## BT_2808, Putative inosine-uridine preferring nucleoside hydrolase in Bacteroides thetaiotaomicron

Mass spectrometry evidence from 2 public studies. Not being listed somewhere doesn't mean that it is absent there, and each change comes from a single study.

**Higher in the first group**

- yeast protein vs glucose as sole carbon source [Bacteroides thetaiotaomicron VPI-5482 cultures in minimal medium]: quantified only in Yeast protein (n=3)
- rokA (glucokinase) deletion vs wild type [whole cells of Bacteroides thetaiotaomicron VPI-5482]: 5.2× (n=5)
- rokA deletion in ppGpp0 background vs ppGpp0 alone [whole cells of Bacteroides thetaiotaomicron VPI-5482]: 4.6× (n=6)